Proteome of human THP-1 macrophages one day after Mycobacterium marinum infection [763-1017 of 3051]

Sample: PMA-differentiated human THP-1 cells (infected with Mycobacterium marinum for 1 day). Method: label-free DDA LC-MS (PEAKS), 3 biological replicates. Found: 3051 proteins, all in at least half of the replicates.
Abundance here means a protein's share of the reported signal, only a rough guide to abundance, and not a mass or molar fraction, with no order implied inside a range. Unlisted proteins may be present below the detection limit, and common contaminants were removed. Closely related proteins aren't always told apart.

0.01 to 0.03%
ABCE1 [P61221]; ABRACL [Q9P1F3]; ACIN1 [Q9UKV3]; ACSL4 [O60488]; ADGRE5 [P48960]; ADH5 [P11766]; AIMP2 [Q13155]; AIP [O00170]; AK1 [P00568]; ALDH18A1 [P54886]; ANXA7 [P20073]; AP2M1 [Q96CW1]; APBB1IP [Q7Z5R6]; APOBR [Q0VD83]; APOL2 [Q9BQE5]; ARHGEF1 [Q92888]; ARPC5L [Q9BPX5]; ATL3 [Q6DD88]; ATOX1 [O00244]; ATP13A1 [Q9HD20]; ATP5ME [P56385]; ATP5MG [O75964]; ATP6V1E1 [P36543]; ATXN2L [Q8WWM7]; BID [P55957]; BOLA2 [Q9H3K6]; BTF3L4 [Q96K17]; BUB3 [O43684].
BZW1 [Q7L1Q6]; CAPN2 [P17655]; CBL [P22681]; CHCHD3 [Q9NX63]; CMPK2 [Q5EBM0]; CNBP [P62633]; COLGALT1 [Q8NBJ5]; CPNE1 [Q99829]; CSDE1 [O75534]; CTSC [P53634]; CTSL [P07711]; CYBA [P13498]; DAZAP1 [Q96EP5]; DCPS [Q96C86]; DCTN1 [Q14203]; DCTN2 [Q13561]; DDX1 [Q92499]; DKC1 [O60832]; DNAJB11 [Q9UBS4]; DNM2 [P50570]; DNPH1 [O43598]; DOCK10 [Q96BY6]; DTX3L [Q8TDB6]; DTYMK [P23919]; DYNLL1 [P63167]; ECH1 [Q13011]; EIF3D [O15371]; EIF3E [P60228].
EIF3J [O75822]; EIF3L [Q9Y262]; EIF3M [Q7L2H7]; EIF4A3 [P38919]; EIF4B [P23588]; EIF4E [P06730]; ELOB [Q15370]; ELOC [Q15369]; EPB41L2 [O43491]; ERAP1 [Q9NZ08]; ERLIN2 [O94905]; ESD [P10768]; ETFA [P13804]; ETFB [P38117]; FARSA [Q9Y285]; FEN1 [P39748]; FLII [Q13045]; FUBP3 [Q96I24]; GLIPR2 [Q9H4G4]; GLOD4 [Q9HC38]; GLS [O94925]; GMFG [O60234]; GNAI2 [P04899]; GOT2 [P00505]; GRHPR [Q9UBQ7]; GRPEL1 [Q9HAV7]; HADH [Q16836]; HARS1 [P12081].
HELZ2 [Q9BYK8]; HEXB [P07686]; HLA-H [P01893]; HMGB3 [O15347]; HMX3 [A6NHT5]; HNRNPA0 [Q13151]; HNRNPH3 [P31942]; HNRNPR [O43390]; HSD17B10 [Q99714]; HSD17B12 [Q53GQ0]; IFIH1 [Q9BYX4]; IFITM3 [Q01628]; ILK [Q13418]; ISG20 [Q96AZ6]; ITPR1 [Q14643]; KPNA4 [O00629]; KTN1 [Q86UP2]; LACTB2 [Q53H82]; LAT2 [Q9GZY6]; LETM1 [O95202]; LGALS9 [O00182]; LRPAP1 [P30533]; LRRC47 [Q8N1G4]; LTA4H [P09960]; LUC7L2 [Q9Y383]; LYPLA1 [O75608]; MAP1S [Q66K74]; MAPK1 [P28482].
MARS1 [P56192]; MAT2B [Q9NZL9]; MCM3 [P25205]; MCM7 [P33993]; METAP1 [P53582]; MGST3 [O14880]; MLEC [Q14165]; MOGS [Q13724]; MTA2 [O94776]; MTHFD2 [P13995]; MYDGF [Q969H8]; NAP1L4 [Q99733]; NAPRT [Q6XQN6]; NEDD8 [Q15843]; NMI [Q13287]; NOMO3 [P69849]; NT5C3A [Q9H0P0]; NUDT21 [O43809]; OGDH [Q02218]; PAFAH1B2 [P68402]; PARP10 [Q53GL7]; PARP14 [Q460N5]; PCK2 [Q16822]; PCNA [P12004]; PCYT1A [P49585]; PDHA1 [P08559]; PFDN1 [O60925]; PFDN6 [O15212].
PLAA [Q9Y263]; PLEKHO2 [Q8TD55]; PPM1G [O15355]; PPP6R3 [Q5H9R7]; PREP [P48147]; PRPF8 [Q6P2Q9]; PRRC2C [Q9Y520]; PSMB10 [P40306]; PSMB3 [P49720]; PSMB4 [P28070]; PSMB9 [P28065]; PSMD12 [O00232]; PSME3 [P61289]; PTPN12 [Q05209]; PYGB [P11216]; PYGL [P06737]; RAB10 [P61026]; RANBP2 [P49792]; RAP1A [P62834]; RBM25 [P49756]; RBM39 [Q14498]; RBM8A [Q9Y5S9]; RBMX [P38159]; RCN1 [Q15293]; RNASET2 [O00584]; RPL28 [P46779]; RPL30 [P62888]; RPS27A [P62979].
RPS6KA1 [Q15418]; RTRAF [Q9Y224]; SAE1 [Q9UBE0]; SARNP [P82979]; SCPEP1 [Q9HB40]; SDC2 [P34741]; SDCBP [O00560]; SEC24C [P53992]; SEC31A [O94979]; SEC61A1 [P61619]; SEC63 [Q9UGP8]; SEPTIN9 [Q9UHD8]; SF1 [Q15637]; SF3A3 [Q12874]; SFXN3 [Q9BWM7]; SGTA [O43765]; SH3KBP1 [Q96B97]; SKP1 [P63208]; SLC25A1 [P53007]; SMARCA5 [O60264]; SNRNP200 [O75643]; SNRPA1 [P09661]; SNRPD3 [P62318]; SNU13 [P55769]; SNX6 [Q9UNH7]; SPCS2 [Q15005]; SPN [P16150]; SRI [P30626].
SRP68 [Q9UHB9]; SRPRB [Q9Y5M8]; SRRM1 [Q8IYB3]; SRSF5 [Q13243]; SRSF7 [Q16629]; SSBP1 [Q04837]; SSRP1 [Q08945]; STAT3 [P40763]; STOML2 [Q9UJZ1]; SUGT1 [Q9Y2Z0]; SUPT16H [Q9Y5B9]; TGFB1 [P01137]; TMED9 [Q9BVK6]; TMEM43 [Q9BTV4]; TMOD3 [Q9NYL9]; TMT1B [Q6UX53]; TRIM21 [P19474]; TRIM72 [Q6ZMU5]; TSN [Q15631]; TTLL12 [Q14166]; TUBA1C [Q9BQE3]; TXNRD1 [Q16881]; TYROBP [O43914]; U2AF1 [Q01081]; UBA2 [Q9UBT2]; UBA6 [A0AVT1]; UBE2I [P63279]; UBE2K [P61086].
UBE2L6 [O14933]; UGDH [O60701]; UPF1 [Q92900]; UPP1 [Q16831]; UQCRB [P14927]; UQCRFS1 [P47985]; USP5 [P45974]; VAMP8 [Q9BV40]; VPS26A [O75436]; VPS29 [Q9UBQ0]; XPNPEP1 [Q9NQW7]; XRN2 [Q9H0D6].

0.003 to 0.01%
CPSF6 [Q16630]; CRKL [P46109]; CYB5B [O43169]; DNAJC8 [O75937]; GDI1 [P31150]; HNRNPH2 [P55795]; MAGOH [P61326]; PDLIM7 [Q9NR12]; PRKAR2A [P13861].
SEC23B [Q15437]; SLC25A6 [P12236]; SNAP23 [O00161]; SPTBN1 [Q01082]; SURF4 [O15260]; TOM1 [O60784]; UBR4 [Q5T4S7]; UCHL3 [P15374]; UCHL5 [Q9Y5K5].
UQCRQ [O14949].